**Rattus norvegicus Rfk – Riboflavin kinase**

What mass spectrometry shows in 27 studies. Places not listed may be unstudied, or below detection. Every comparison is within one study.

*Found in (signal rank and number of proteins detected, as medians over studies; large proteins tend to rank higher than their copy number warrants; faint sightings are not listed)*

* urine  rank 810 of 1900 (1 study)
* spinal cord  rank 1700 of 6700 (2 studies, 780 to 2700)
* INS-1E cells  rank 2200 of 10000 (1 study)
* trigeminal ganglion  rank 1900 of 4800 (1 study)
* kidney  rank 2200 of 6500 (2 studies, 1400 to 3100)
* cultured neuronal cells  rank 2300 of 6300 (1 study)
* cerebellar white matter  rank 2100 of 4900 (1 study)
* PC12 cells  rank 2200 of 3900 (1 study)
* liver  rank 2200 of 3900 (4 studies, 780 to 2800)
* frontal cortex  rank 2700 of 5800 (2 studies, 1900 to 3600)
* oligodendrocyte precursor cells  rank 2100 of 3400 (1 study)
* kidney tubules  rank 3100 of 5900 (1 study)
* astrocytes  rank 2400 of 3700 (1 study)
* cerebellum molecular layer  rank 3000 of 5100 (1 study)
* left ventricle  rank 3100 of 5400 (1 study)
* INS-1 cells  rank 3000 of 5000 (1 study)
* hippocampus  rank 4000 of 8000 (3 studies, 2500 to 5300)
* right ventricle  rank 3300 of 5300 (1 study)
* heart primordium  rank 4000 of 7200 (1 study)
* primitive heart tube  rank 4000 of 7100 (1 study)
* neurointermediate lobe of pituitary  rank 4100 of 7300 (2 studies, 3800 to 4300)
* right atrium  rank 3600 of 5700 (1 study)
* glomerulus  rank 3900 of 6200 (1 study)
* left atrium  rank 3800 of 5600 (1 study)

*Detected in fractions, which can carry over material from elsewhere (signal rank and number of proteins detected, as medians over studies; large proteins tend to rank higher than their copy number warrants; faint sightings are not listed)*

* INS-1E cells, cytoplasm  rank 900 of 6800 (1 study)

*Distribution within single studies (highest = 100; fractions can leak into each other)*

* fractions of INS-1E cells: cytoplasm 100, whole 30, membranes 2, nucleus 2

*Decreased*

* Staufen2 knockdown vs control shRNA, in cultured cortical neurons of rat: 1.7-fold (n=4)

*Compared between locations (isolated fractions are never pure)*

* cytoplasm vs total lysate, in Rattus norvegicus INS-1E cells: 2.6-fold higher (n=3)
* membrane fraction vs total lysate, in Rattus norvegicus INS-1E cells: 14-fold lower (n=3)
* nucleus vs total lysate, in Rattus norvegicus INS-1E cells: 17-fold lower (n=3)
* left atrium vs left ventricle, in heart tissue of rats: 1.5-fold lower (n=3)